# jac1 – J-type co-chaperone jac1, mitochondrial, Schizosaccharomyces pombe

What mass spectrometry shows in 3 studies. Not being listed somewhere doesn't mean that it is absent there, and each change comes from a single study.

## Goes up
- thiamine (4 h, slp1 repression) vs 0 h [fission yeast p41-nmt1:slp1 cells grown in EMM]: 1.6-fold (n=4)
- thiamine (5 h, slp1 repression) vs 0 h [fission yeast p41-nmt1:slp1 cells grown in EMM]: 1.8-fold (n=4)
- thiamine (6 h, slp1 repression) vs 0 h [fission yeast p41-nmt1:slp1 cells grown in EMM]: 1.6-fold (n=4)
- phosphate-free medium for 8 h vs before starvation [Schizosaccharomyces pombe whole-cell lysates]: 1.4-fold
- phosphate-free medium for 12 h vs before starvation [Schizosaccharomyces pombe whole-cell lysates]: 1.7-fold
- phosphate-free medium for 24 h vs before starvation [Schizosaccharomyces pombe whole-cell lysates]: 2.3-fold

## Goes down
- phosphate starvation for 12 h vs phosphate-replete medium [culture medium of Schizosaccharomyces pombe cells grown in defined synthetic medium for 12 h]: 2.5-fold (n=3)